Title: Gallus gallus RDH10 (NADP-retinol dehydrogenase)

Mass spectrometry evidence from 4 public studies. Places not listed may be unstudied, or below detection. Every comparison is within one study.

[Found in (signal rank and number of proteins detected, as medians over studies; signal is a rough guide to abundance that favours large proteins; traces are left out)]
  liver [no. 610 of 5300 (1 study)]
  chondrogenic micromass culture [no. 2800 of 5900 (1 study)]
  bursa of Fabricius (Gallus gallus with Reticuloendotheliosis virus) [no. 3100 of 5600 (1 study)]

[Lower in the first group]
  chondrogenic micromass cultures from chicken embryonic limb bud chondroprogenitor cells | day 15 vs day 1 of chondrogenic culture | 1.7x (n=3)
  chondrogenic micromass cultures from chicken embryonic limb bud chondroprogenitor cells | day 6 vs day 1 of chondrogenic culture | 4.1x (n=3)

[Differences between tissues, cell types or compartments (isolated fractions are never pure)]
  Gallus gallus embryo cells | migrasomes (collagen) vs cell body | 2x lower (n=3)
  Gallus gallus embryo cells | migrasomes (trypsin) vs cell body | 2.5x lower (n=2)